Proteome of pooled Type I fibres from human vastus lateralis before resistance training (1 to 530 of 2120)

Single fibres were dissected from freeze-dried thigh muscle biopsies of healthy, moderately trained young men and typed by dot blot for slow (MYH7) or fast (MYH2) myosin. Fibres containing both isoforms were discarded, and six pure slow-twitch (Type I) fibres per person were pooled and measured by label-free DIA proteomics. These biopsies were taken before a 4-week whole-body resistance training programme.

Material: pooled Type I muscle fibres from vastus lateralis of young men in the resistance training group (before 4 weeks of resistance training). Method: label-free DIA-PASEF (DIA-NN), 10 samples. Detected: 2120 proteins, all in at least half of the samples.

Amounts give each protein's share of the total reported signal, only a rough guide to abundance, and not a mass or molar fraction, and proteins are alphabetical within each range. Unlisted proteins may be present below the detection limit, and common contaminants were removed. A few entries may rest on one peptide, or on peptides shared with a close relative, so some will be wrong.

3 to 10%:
symbol	protein_name
ACTA1	Actin, alpha skeletal muscle
MB	Myoglobin
MYH7	Myosin-7

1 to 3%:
gene_name	name
ATP5F1B	ATP synthase F(1) complex subunit beta, mitochondrial
CA3	Carbonic anhydrase 3
CKM	Creatine kinase M-type
HBA1	Hemoglobin subunit alpha
HBB	Hemoglobin subunit beta
MDH1	Malate dehydrogenase, cytoplasmic
MYBPC1	Myosin-binding protein C, slow-type
MYL2	Myosin regulatory light chain 2, ventricular/cardiac muscle isoform
MYL3	Myosin light chain 3
TNNC1	Troponin C, slow skeletal and cardiac muscles
TNNT1	Troponin T, slow skeletal muscle
TPI1	Triosephosphate isomerase
TPM3	Tropomyosin alpha-3 chain

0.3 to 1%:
symbol	protein
ACO2	Aconitate hydratase, mitochondrial
ACTN2	Alpha-actinin-2
AK1	Adenylate kinase isoenzyme 1
ALB	Albumin
ALDOA	Fructose-bisphosphate aldolase A
ATP2A1	Sarcoplasmic/endoplasmic reticulum calcium ATPase 1
ATP2A2	Sarcoplasmic/endoplasmic reticulum calcium ATPase 2
ATP5F1A	ATP synthase F(1) complex subunit alpha, mitochondrial
CASQ2	Calsequestrin-2
CKMT2	Creatine kinase S-type, mitochondrial
COX4I1	Cytochrome c oxidase subunit 4 isoform 1, mitochondrial
CRYAB	Alpha-crystallin B chain
CS	Citrate synthase, mitochondrial
DES	Desmin
ENO3	Beta-enolase
FABP3	Fatty acid-binding protein, heart
FHL1	Four and a half LIM domains protein 1
FLNC	Filamin-C
GAPDH	Glyceraldehyde-3-phosphate dehydrogenase
GOT1	Aspartate aminotransferase, cytoplasmic
HBD	Hemoglobin subunit delta
HSPA8	Heat shock cognate 71 kDa protein
HSPB6	Heat shock protein beta-6
IDH2	Isocitrate dehydrogenase [NADP], mitochondrial
LDB3	LIM domain-binding protein 3
LDHA	L-lactate dehydrogenase A chain
LDHB	L-lactate dehydrogenase B chain
LGALS1	Galectin-1
MDH2	Malate dehydrogenase, mitochondrial
MYL1	Myosin light chain 1/3, skeletal muscle isoform
MYL6B	Myosin light chain 6B
MYOT	Myotilin
NEB	Nebulin
NIPSNAP2	Protein NipSnap homolog 2
PDLIM5	PDZ and LIM domain protein 5
PGAM2	Phosphoglycerate mutase 2
PKM	Pyruvate kinase PKM
PYGM	Glycogen phosphorylase, muscle form
TNNI1	Troponin I, slow skeletal muscle
TPM1	Tropomyosin alpha-1 chain
UQCRB	Cytochrome b-c1 complex subunit 7
VDAC1	Non-selective voltage-gated ion channel VDAC1

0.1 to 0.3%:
gene_name	name
AAMDC	Mth938 domain-containing protein
ACADM	Medium-chain specific acyl-CoA dehydrogenase, mitochondrial
ACADS	Short-chain specific acyl-CoA dehydrogenase, mitochondrial
ACADVL	Very long-chain specific acyl-CoA dehydrogenase, mitochondrial
ACAT1	Acetyl-CoA acetyltransferase, mitochondrial
ACSL1	Long-chain-fatty-acid--CoA ligase 1
ACTBL2	Beta-actin-like protein 2
ACYP2	Acylphosphatase-2
AGL	Glycogen debranching enzyme
AKR1B1	Aldo-keto reductase family 1 member B1
ALDH4A1	Delta-1-pyrroline-5-carboxylate dehydrogenase, mitochondrial
AMPD1	AMP deaminase 1
ANXA6	Annexin A6
ATP5F1C	ATP synthase F(1) complex subunit gamma, mitochondrial
ATP5ME	ATP synthase F(0) complex subunit e, mitochondrial
ATP5MF	ATP synthase F(0) complex subunit f, mitochondrial
ATP5MK	ATP synthase F(0) complex subunit k, mitochondrial
ATP5PD	ATP synthase peripheral stalk subunit d, mitochondrial
ATP5PO	ATP synthase peripheral stalk subunit OSCP, mitochondrial
CA1	Carbonic anhydrase 1
CA2	Carbonic anhydrase 2
CALM1	Calmodulin-1
CASQ1	Calsequestrin-1
CFL2	Cofilin-2
CISD1	CDGSH iron-sulfur domain-containing protein 1
CKB	Creatine kinase B-type
COX5A	Cytochrome c oxidase subunit 5A, mitochondrial
COX5B	Cytochrome c oxidase subunit 5B, mitochondrial
COX6B1	Cytochrome c oxidase subunit 6B1
COX7A1	Cytochrome c oxidase subunit 7A1, mitochondrial
CYC1	Cytochrome c1, heme protein, mitochondrial
DBI	Acyl-CoA-binding protein
DECR1	2,4-dienoyl-CoA reductase [(3E)-enoyl-CoA-producing], mitochondrial
DLD	Dihydrolipoyl dehydrogenase, mitochondrial
DLST	Dihydrolipoyllysine-residue succinyltransferase component of 2-oxoglutarate dehydrogenase complex, mitochondrial
ECH1	Delta(3,5)-Delta(2,4)-dienoyl-CoA isomerase, mitochondrial
ECHS1	Enoyl-CoA hydratase, mitochondrial
ECI1	Enoyl-CoA delta isomerase 1, mitochondrial
EEF1A2	Elongation factor 1-alpha 2
ENO1	Alpha-enolase
ESD	S-formylglutathione hydrolase
ETFB	Electron transfer flavoprotein subunit beta
GLO1	Lactoylglutathione lyase
GOT2	Aspartate aminotransferase, mitochondrial
GPD1	Glycerol-3-phosphate dehydrogenase [NAD(+)], cytoplasmic
GPD1L	Glycerol-3-phosphate dehydrogenase 1-like protein
GPI	Glucose-6-phosphate isomerase
GSTM2	Glutathione S-transferase Mu 2
H2AC4	Histone H2A type 1-B/E
H2BC12	Histone H2B type 1-K
HADH	Hydroxyacyl-coenzyme A dehydrogenase, mitochondrial
HADHA	Trifunctional enzyme subunit alpha, mitochondrial
HADHB	Trifunctional enzyme subunit beta, mitochondrial
HSP90AA1	Heat shock protein HSP 90-alpha
HSP90AB1	Heat shock protein HSP 90-beta
HSPA1A	Heat shock 70 kDa protein 1A
HSPA2	Heat shock-related 70 kDa protein 2
HSPA9	Stress-70 protein, mitochondrial
HSPB1	Heat shock protein beta-1
HSPB7	Heat shock protein beta-7
HSPE1	10 kDa heat shock protein, mitochondrial
IGHA1	Immunoglobulin heavy constant alpha 1
IGHG1	Immunoglobulin heavy constant gamma 1
IGKC	Immunoglobulin kappa constant
KLHL41	Kelch-like protein 41
MT-CO2	Cytochrome c oxidase subunit 2
MYOM1	Myomesin-1
MYOM2	Myomesin-2
MYOM3	Myomesin-3
MYOZ1	Myozenin-1
NDUFA10	NADH dehydrogenase [ubiquinone] 1 alpha subcomplex subunit 10, mitochondrial
NDUFA4	Cytochrome c oxidase subunit NDUFA4
NDUFA8	NADH dehydrogenase [ubiquinone] 1 alpha subcomplex subunit 8
NDUFB4	NADH dehydrogenase [ubiquinone] 1 beta subcomplex subunit 4
NDUFB9	NADH dehydrogenase [ubiquinone] 1 beta subcomplex subunit 9
NDUFS1	NADH-ubiquinone oxidoreductase 75 kDa subunit, mitochondrial
NDUFS5	NADH dehydrogenase [ubiquinone] iron-sulfur protein 5
NDUFV1	NADH dehydrogenase [ubiquinone] flavoprotein 1, mitochondrial
NDUFV2	NADH dehydrogenase [ubiquinone] flavoprotein 2, mitochondrial
NNT	NAD(P) transhydrogenase, mitochondrial
NT5C3A	Cytosolic 5'-nucleotidase 3A
OGDH	2-oxoglutarate dehydrogenase complex component E1
PADI2	Protein-arginine deiminase type-2
PARK7	Parkinson disease protein 7
PDHB	Pyruvate dehydrogenase E1 component subunit beta, mitochondrial
PDLIM3	PDZ and LIM domain protein 3
PEBP1	Phosphatidylethanolamine-binding protein 1
PFKM	ATP-dependent 6-phosphofructokinase, muscle type
PFN1	Profilin-1
PGK1	Phosphoglycerate kinase 1
PGM1	Phosphoglucomutase-1
POTEI	POTE ankyrin domain family member I
PRDX1	Peroxiredoxin-1
PRDX2	Peroxiredoxin-2
PRDX3	Thioredoxin-dependent peroxide reductase, mitochondrial
PRDX5	Peroxiredoxin-5, mitochondrial
PRDX6	Peroxiredoxin-6
S100A1	Protein S100-A1
S100A9	Protein S100-A9
SDHB	Succinate dehydrogenase [ubiquinone] iron-sulfur subunit, mitochondrial
SERPINA1	Alpha-1-antitrypsin
SLC25A4	ADP/ATP translocase 1
SOD1	Superoxide dismutase [Cu-Zn]
SOD2	Superoxide dismutase [Mn], mitochondrial
SRL	Sarcalumenin
SUCLA2	Succinate--CoA ligase [ADP-forming] subunit beta, mitochondrial
SUCLG1	Succinate--CoA ligase [ADP/GDP-forming] subunit alpha, mitochondrial
TCAP	Telethonin
TF	Serotransferrin
TPM2	Tropomyosin beta chain
TRIM72	Tripartite motif-containing protein 72
TTN	Titin
TUBA4A	Tubulin alpha-4A chain
TUBB	Tubulin beta chain
TUBB4B	Tubulin beta-4B chain
TXN	Thioredoxin
UGP2	UTP--glucose-1-phosphate uridylyltransferase
UQCRC1	Cytochrome b-c1 complex subunit 1, mitochondrial
UQCRC2	Cytochrome b-c1 complex subunit 2, mitochondrial
UQCRFS1	Cytochrome b-c1 complex subunit Rieske, mitochondrial
VDAC2	Non-selective voltage-gated ion channel VDAC2
VDAC3	Non-selective voltage-gated ion channel VDAC3
YWHAG	14-3-3 protein gamma

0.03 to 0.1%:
gene_name	description
A0A0B4J2D5	
A2M	Alpha-2-macroglobulin
ABHD14B	Putative protein-lysine deacylase ABHD14B
ACAA2	3-ketoacyl-CoA thiolase, mitochondrial
ACOT2	Acyl-coenzyme A thioesterase 2, mitochondrial
ACTB	Actin, cytoplasmic 1
ADHFE1	Hydroxyacid-oxoacid transhydrogenase, mitochondrial
ADPRHL1	Inactive ADP-ribosyltransferase ARH2
ADSS1	Adenylosuccinate synthetase isozyme 1
AIFM1	Apoptosis-inducing factor 1, mitochondrial
AK2	Adenylate kinase 2, mitochondrial
AK3	GTP:AMP phosphotransferase AK3, mitochondrial
ALDH1A1	Aldehyde dehydrogenase 1A1
ALDH2	Aldehyde dehydrogenase, mitochondrial
ALDH5A1	Succinate-semialdehyde dehydrogenase, mitochondrial
ALDH6A1	Methylmalonate-semialdehyde/malonate-semialdehyde dehydrogenase [acylating], mitochondrial
ALDH9A1	4-trimethylaminobutyraldehyde dehydrogenase
ALDOC	Fructose-bisphosphate aldolase C
ANKRD2	Ankyrin repeat domain-containing protein 2
ANXA2	Annexin A2
ANXA5	Annexin A5
APEH	Acylamino-acid-releasing enzyme
APOA1	Apolipoprotein A-I
ATP1A2	Sodium/potassium-transporting ATPase subunit alpha-2
ATP5F1D	ATP synthase F(1) complex subunit delta, mitochondrial
ATP5MG	ATP synthase F(0) complex subunit g, mitochondrial
ATP5PB	ATP synthase peripheral stalk subunit b, mitochondrial
ATP5PF	ATP synthase peripheral stalk subunit F6, mitochondrial
BAG3	BAG family molecular chaperone regulator 3
BIN1	Myc box-dependent-interacting protein 1
C1QBP	Complement component 1 Q subcomponent-binding protein, mitochondrial
C3	Complement C3
CAP2	Adenylyl cyclase-associated protein 2
CAPN3	Calpain-3
CAPZA2	F-actin-capping protein subunit alpha-2
CAPZB	F-actin-capping protein subunit beta
CAT	Catalase
CDH13	Cadherin-13
CHCHD3	MICOS complex subunit MIC19
COL6A1	Collagen alpha-1(VI) chain
COL6A2	Collagen alpha-2(VI) chain
COL6A3	Collagen alpha-3(VI) chain
COQ8A	Atypical kinase COQ8A, mitochondrial
COQ9	Ubiquinone biosynthesis protein COQ9, mitochondrial
COX6C	Cytochrome c oxidase subunit 6C
COX7A2	Cytochrome c oxidase subunit 7A2, mitochondrial
COX7C	Cytochrome c oxidase subunit 7C, mitochondrial
CRAT	Carnitine O-acetyltransferase
CSRP3	Cysteine and glycine-rich protein 3
CSTB	Cystatin-B
CUTA	Protein CutA
CYB5R1	NADH-cytochrome b5 reductase 1
CYB5R3	NADH-cytochrome b5 reductase 3
CYCS	Cytochrome c
DCN	Decorin
DDAH1	N(G),N(G)-dimethylarginine dimethylaminohydrolase 1
DGLUCY	D-glutamate cyclase, mitochondrial
DLAT	Dihydrolipoyllysine-residue acetyltransferase component of pyruvate dehydrogenase complex, mitochondrial
DPYSL3	Dihydropyrimidinase-related protein 3
DUSP3	Dual specificity protein phosphatase 3
DYNLL2	Dynein light chain 2, cytoplasmic
DYSF	Dysferlin
EEF1B2	Elongation factor 1-beta
EEF1D	Elongation factor 1-delta
EEF1G	Elongation factor 1-gamma
EEF2	Elongation factor 2
EIF4H	Eukaryotic translation initiation factor 4H
EIF5A	Eukaryotic translation initiation factor 5A-1
ENO2	Gamma-enolase
ETFA	Electron transfer flavoprotein subunit alpha, mitochondrial
ETFDH	Electron transfer flavoprotein-ubiquinone oxidoreductase, mitochondrial
FAM162A	Protein FAM162A
FBP2	Fructose-1,6-bisphosphatase isozyme 2
FH	Fumarate hydratase, mitochondrial
FKBP3	Peptidyl-prolyl cis-trans isomerase FKBP3
FTH1	Ferritin heavy chain
GAMT	Guanidinoacetate N-methyltransferase
GDI2	Rab GDP dissociation inhibitor beta
GNAI2	Guanine nucleotide-binding protein G(i) subunit alpha-2
GPT	Alanine aminotransferase 1
GRHPR	Glyoxylate reductase/hydroxypyruvate reductase
GSN	Gelsolin
GSTM3	Glutathione S-transferase Mu 3
GSTO1	Glutathione S-transferase omega-1
GSTP1	Glutathione S-transferase P
GSTT1	Glutathione S-transferase theta-1
GYS1	Glycogen [starch] synthase, muscle
HEBP2	Heme-binding protein 2
HIBADH	3-hydroxyisobutyrate dehydrogenase, mitochondrial
HIBCH	3-hydroxyisobutyryl-CoA hydrolase, mitochondrial
HINT1	Adenosine 5'-monophosphoramidase HINT1
HP	Haptoglobin
HPX	Hemopexin
HSDL2	Hydroxysteroid dehydrogenase-like protein 2
HSPB8	Heat shock protein beta-8
HSPD1	60 kDa heat shock protein, mitochondrial
IDH3A	Isocitrate dehydrogenase [NAD] subunit alpha, mitochondrial
IDI2	Isopentenyl-diphosphate delta-isomerase 2
IGHG2	Immunoglobulin heavy constant gamma 2
IGLC2	Immunoglobulin lambda constant 2
IMMT	MICOS complex subunit MIC60
KLHL40	Kelch-like protein 40
LMCD1	LIM and cysteine-rich domains protein 1
LMNA	Prelamin-A/C
LRRC20	Leucine-rich repeat-containing protein 20
LYPLA1	Acyl-protein thioesterase 1
LYZ	Lysozyme C
MACROD1	ADP-ribose glycohydrolase MACROD1
MIF	Macrophage migration inhibitory factor
MSN	Moesin
MT-ATP8	ATP synthase F(0) complex subunit 8
MYH2	Myosin-2
MYL11	Myosin regulatory light chain 11
MYLK2	Myosin light chain kinase 2, skeletal/cardiac muscle
MYOZ2	Myozenin-2
MYOZ3	Myozenin-3
NAP1L4	Nucleosome assembly protein 1-like 4
NDUFA13	NADH dehydrogenase [ubiquinone] 1 alpha subcomplex subunit 13
NDUFA2	NADH dehydrogenase [ubiquinone] 1 alpha subcomplex subunit 2
NDUFA3	NADH dehydrogenase [ubiquinone] 1 alpha subcomplex subunit 3
NDUFA5	NADH dehydrogenase [ubiquinone] 1 alpha subcomplex subunit 5
NDUFA6	NADH dehydrogenase [ubiquinone] 1 alpha subcomplex subunit 6
NDUFA7	NADH dehydrogenase [ubiquinone] 1 alpha subcomplex subunit 7
NDUFA9	NADH dehydrogenase [ubiquinone] 1 alpha subcomplex subunit 9, mitochondrial
NDUFAB1	Acyl carrier protein, mitochondrial
NDUFB10	NADH dehydrogenase [ubiquinone] 1 beta subcomplex subunit 10
NDUFB11	NADH dehydrogenase [ubiquinone] 1 beta subcomplex subunit 11, mitochondrial
NDUFB3	NADH dehydrogenase [ubiquinone] 1 beta subcomplex subunit 3
NDUFB6	NADH dehydrogenase [ubiquinone] 1 beta subcomplex subunit 6
NDUFB8	NADH dehydrogenase [ubiquinone] 1 beta subcomplex subunit 8, mitochondrial
NDUFS2	NADH dehydrogenase [ubiquinone] iron-sulfur protein 2, mitochondrial
NDUFS4	NADH dehydrogenase [ubiquinone] iron-sulfur protein 4, mitochondrial
NDUFS6	NADH dehydrogenase [ubiquinone] iron-sulfur protein 6, mitochondrial
NDUFS7	NADH dehydrogenase [ubiquinone] iron-sulfur protein 7, mitochondrial
NPEPPS	Puromycin-sensitive aminopeptidase
NRAP	Nebulin-related-anchoring protein
NUTF2	Nuclear transport factor 2
OLA1	Obg-like ATPase 1
P4HB	Protein disulfide-isomerase
PCBD2	Pterin-4-alpha-carbinolamine dehydratase 2
PCMT1	Protein-L-isoaspartate(D-aspartate) O-methyltransferase
PDHA1	Pyruvate dehydrogenase E1 component subunit alpha, somatic form, mitochondrial
PDHX	Pyruvate dehydrogenase protein X component, mitochondrial
PDLIM1	PDZ and LIM domain protein 1
PDLIM7	PDZ and LIM domain protein 7
PFN2	Profilin-2
PHB1	Prohibitin 1
PHPT1	14 kDa phosphohistidine phosphatase
PLEC	Plectin
POTEF	POTE ankyrin domain family member F
PPIA	Peptidyl-prolyl cis-trans isomerase A
PPIF	Peptidyl-prolyl cis-trans isomerase F, mitochondrial
PPP2CB	Serine/threonine-protein phosphatase 2A catalytic subunit beta isoform
PPP2R1A	Serine/threonine-protein phosphatase 2A 65 kDa regulatory subunit A alpha isoform
PRKAR1A	cAMP-dependent protein kinase type I-alpha regulatory subunit
PRKAR2A	cAMP-dependent protein kinase type II-alpha regulatory subunit
PSAP	Prosaposin
PSMA1	Proteasome subunit alpha type-1
PSMB1	Proteasome subunit beta type-1
PTGR2	Prostaglandin reductase 2
QDPR	Dihydropteridine reductase
RAB1B	Ras-related protein Rab-1B
RAB7A	Ras-related protein Rab-7a
RACK1	Small ribosomal subunit protein RACK1
RAN	GTP-binding nuclear protein Ran
RPL38	Large ribosomal subunit protein eL38
RPLP2	Large ribosomal subunit protein P2
RPS27A	Ubiquitin-ribosomal protein eS31 fusion protein
RTN2	Reticulon-2
S100A13	Protein S100-A13
S100A8	Protein S100-A8
SAMM50	Sorting and assembly machinery component 50 homolog
SAR1B	Small COPII coat GTPase SAR1B
SDHA	Succinate dehydrogenase [ubiquinone] flavoprotein subunit, mitochondrial
SELENBP1	Methanethiol oxidase
SLC25A11	Mitochondrial 2-oxoglutarate/malate carrier protein
SLC25A12	Electrogenic aspartate/glutamate antiporter SLC25A12, mitochondrial
SLC25A3	Solute carrier family 25 member 3
SLIRP	SRA stem-loop-interacting RNA-binding protein, mitochondrial
SMPX	Small muscular protein
SMYD1	Histone-lysine N-methyltransferase SMYD1
ST13	Hsc70-interacting protein
STBD1	Starch-binding domain-containing protein 1
STIP1	Stress-induced-phosphoprotein 1
SYNM	Synemin
SYNPO	Synaptopodin
SYNPO2	Synaptopodin-2
TALDO1	Transaldolase
TATDN1	Deoxyribonuclease TATDN1
TMOD4	Tropomodulin-4
TNNI2	Troponin I, fast skeletal muscle
TNNT3	Troponin T, fast skeletal muscle
TST	Thiosulfate sulfurtransferase
TUFM	Elongation factor Tu, mitochondrial
TXN2	Thioredoxin, mitochondrial
UQCR10	Cytochrome b-c1 complex subunit 9
UQCRH	Cytochrome b-c1 complex subunit 6, mitochondrial
UQCRQ	Cytochrome b-c1 complex subunit 8
USP14	Ubiquitin carboxyl-terminal hydrolase 14
VAPB	Vesicle-associated membrane protein-associated protein B/C
VCP	Transitional endoplasmic reticulum ATPase
VIM	Vimentin
WDR1	WD repeat-containing protein 1
YWHAE	14-3-3 protein epsilon
YWHAZ	14-3-3 protein zeta/delta

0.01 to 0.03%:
gene_name	description
A1BG	Alpha-1B-glycoprotein
ACO1	Cytoplasmic aconitate hydratase
ACTC1	Actin, alpha cardiac muscle 1
ACTN3	Alpha-actinin-3
AFG3L2	Mitochondrial inner membrane m-AAA protease component AFG3L2
AHCY	Adenosylhomocysteinase
AKR1C2	Aldo-keto reductase family 1 member C2
AKR7A2	Aflatoxin B1 aldehyde reductase member 2
ALDH1B1	Aldehyde dehydrogenase X, mitochondrial
ANXA11	Annexin A11
ANXA3	Annexin A3
ANXA7	Annexin A7
APOD	Apolipoprotein D
ARHGDIA	Rho GDP-dissociation inhibitor 1
ATP1B1	Sodium/potassium-transporting ATPase subunit beta-1
ATP5MJ	ATP synthase F(0) complex subunit j, mitochondrial
AZGP1	Zinc-alpha-2-glycoprotein
BANF1	Barrier-to-autointegration factor
BSG	Basigin
BZW2	eIF5-mimic protein 1
CACNA2D1	Voltage-dependent calcium channel subunit alpha-2/delta-1
CALR	Calreticulin
CALU	Calumenin
CAMK2B	Calcium/calmodulin-dependent protein kinase type II subunit beta
CAMK2G	Calcium/calmodulin-dependent protein kinase type II subunit gamma
CANX	Calnexin
CAPN1	Calpain-1 catalytic subunit
CAPN2	Calpain-2 catalytic subunit
CARHSP1	Calcium-regulated heat-stable protein 1
CAVIN1	Caveolae-associated protein 1
CBR1	Carbonyl reductase [NADPH] 1
CCT2	T-complex protein 1 subunit beta
CCT8	T-complex protein 1 subunit theta
CD59	CD59 glycoprotein
CDC37	Hsp90 co-chaperone Cdc37
CFL1	Cofilin-1
CIRBP	Cold-inducible RNA-binding protein
CMBL	Carboxymethylenebutenolidase homolog
CMC1	COX assembly mitochondrial protein homolog
COL15A1	Collagen alpha-1(XV) chain
COQ10A	Coenzyme Q-binding protein COQ10 homolog A, mitochondrial
COQ3	Ubiquinone biosynthesis O-methyltransferase, mitochondrial
COQ5	2-methoxy-6-polyprenyl-1,4-benzoquinol methylase, mitochondrial
COX17	Cytochrome c oxidase copper chaperone
CPPED1	Serine/threonine-protein phosphatase CPPED1
CPT2	Carnitine O-palmitoyltransferase 2, mitochondrial
CRYZ	Quinone oxidoreductase
DDOST	Dolichyl-diphosphooligosaccharide--protein glycosyltransferase 48 kDa subunit
DDT	D-dopachrome decarboxylase
DHRS7	Dehydrogenase/reductase SDR family member 7
DMD	Dystrophin
ECI2	Enoyl-CoA delta isomerase 2
EIF4A2	Eukaryotic initiation factor 4A-II
EPHX1	Epoxide hydrolase 1
FABP4	Fatty acid-binding protein, adipocyte
FABP5	Fatty acid-binding protein 5
FGA	Fibrinogen alpha chain
FHL3	Four and a half LIM domains protein 3
FHOD1	FH1/FH2 domain-containing protein 1
FUNDC2	FUN14 domain-containing protein 2
GGCT	Gamma-glutamylcyclotransferase
GYG1	Glycogenin-1
HBG1	Hemoglobin subunit gamma-1
HINT2	Adenosine 5'-monophosphoramidase HINT2
HNRNPDL	Heterogeneous nuclear ribonucleoprotein D-like
HSPA4	Heat shock 70 kDa protein 4
HSPA5	Endoplasmic reticulum chaperone BiP
HSPB2	Heat shock protein beta-2
HSPG2	Basement membrane-specific heparan sulfate proteoglycan core protein
IARS2	Isoleucine--tRNA ligase, mitochondrial
IDH1	Isocitrate dehydrogenase [NADP] cytoplasmic
ITGB1	Integrin beta-1
LAMC1	Laminin subunit gamma-1
LMNB2	Lamin-B2
LRPPRC	Leucine-rich PPR motif-containing protein, mitochondrial
LTA4H	Leukotriene A-4 hydrolase
LUM	Lumican
MAOB	Amine oxidase [flavin-containing] B
MCCC2	Methylcrotonoyl-CoA carboxylase beta chain, mitochondrial
ME1	NADP-dependent malic enzyme
MPI	Mannose-6-phosphate isomerase
MT-ATP6	ATP synthase F(0) complex subunit a
MTHFD1	C-1-tetrahydrofolate synthase, cytoplasmic
MYBPH	Myosin-binding protein H
MYH1	Myosin-1
MYL12B	Myosin regulatory light chain 12B
MYL4	Myosin light chain 4
NCL	Nucleolin
NDRG2	Protein NDRG2
NDUFB1	NADH dehydrogenase [ubiquinone] 1 beta subcomplex subunit 1
NDUFB5	NADH dehydrogenase [ubiquinone] 1 beta subcomplex subunit 5, mitochondrial
NDUFB7	NADH dehydrogenase [ubiquinone] 1 beta subcomplex subunit 7
NDUFS3	NADH dehydrogenase [ubiquinone] iron-sulfur protein 3, mitochondrial
NDUFS8	NADH dehydrogenase [ubiquinone] iron-sulfur protein 8, mitochondrial
NDUFV3	NADH dehydrogenase [ubiquinone] flavoprotein 3, mitochondrial
NID2	Nidogen-2
NME2	Nucleoside diphosphate kinase B
NQO2	Ribosyldihydronicotinamide dehydrogenase [quinone]
NSFL1C	NSFL1 cofactor p47
OBSCN	Obscurin
ORM2	Alpha-1-acid glycoprotein 2
OXSR1	Serine/threonine-protein kinase OSR1
PCBP1	Poly(rC)-binding protein 1
PCYOX1	Prenylcysteine oxidase 1
PDCD5	Programmed cell death protein 5
PGD	6-phosphogluconate dehydrogenase, decarboxylating
PHB2	Prohibitin-2
PHKG1	Phosphorylase b kinase gamma catalytic chain, skeletal muscle/heart isoform
PPP2R2A	Serine/threonine-protein phosphatase 2A 55 kDa regulatory subunit B alpha isoform
PREP	Prolyl endopeptidase
PSMA4	Proteasome subunit alpha type-4
PSMA5	Proteasome subunit alpha type-5
PSMA6	Proteasome subunit alpha type-6
PSMD4	26S proteasome non-ATPase regulatory subunit 4
PSME1	Proteasome activator complex subunit 1
PTGES2	Prostaglandin E synthase 2
RAD23A	UV excision repair protein RAD23 homolog A
RPLP0	Large ribosomal subunit protein uL10
RPLP1	Large ribosomal subunit protein P1
RYR1	Ryanodine receptor 1
SERPINA3	Alpha-1-antichymotrypsin
SERPINB1	Leukocyte elastase inhibitor
SH3BGR	SH3 domain-binding glutamic acid-rich protein
SLMAP	Sarcolemmal membrane-associated protein
SMTNL1	Smoothelin-like protein 1
SPR	Sepiapterin reductase
SSBP1	Single-stranded DNA-binding protein, mitochondrial
SUCLG2	Succinate--CoA ligase [GDP-forming] subunit beta, mitochondrial
TAF15	TATA-binding protein-associated factor 2N
TMEM109	Voltage-gated monoatomic cation channel TMEM109
TMSB4X	Thymosin beta-4
TNNC2	Troponin C, skeletal muscle
TTR	Transthyretin
TXNDC17	Thioredoxin domain-containing protein 17
TXNL1	Thioredoxin-like protein 1
UBA1	Ubiquitin-like modifier-activating enzyme 1
UBE2N	Ubiquitin-conjugating enzyme E2 N
UBE2V2	Ubiquitin-conjugating enzyme E2 variant 2
UCHL1	Ubiquitin carboxyl-terminal hydrolase isozyme L1
UCHL3	Ubiquitin carboxyl-terminal hydrolase isozyme L3
VAPA	Vesicle-associated membrane protein-associated protein A
XIRP1	Xin actin-binding repeat-containing protein 1
YWHAB	14-3-3 protein beta/alpha
YWHAH	14-3-3 protein eta

The most abundant proteins are the slow-twitch contractile set (MYH7, MYL2, MYL3, TNNC1, TNNT1, TPM3) alongside myoglobin, creatine kinase and oxidative enzymes, as expected for oxidative fibres. Haemoglobin and albumin rank high because blood and interstitial fluid stay attached to dissected fibres, so they do not reflect fibre content.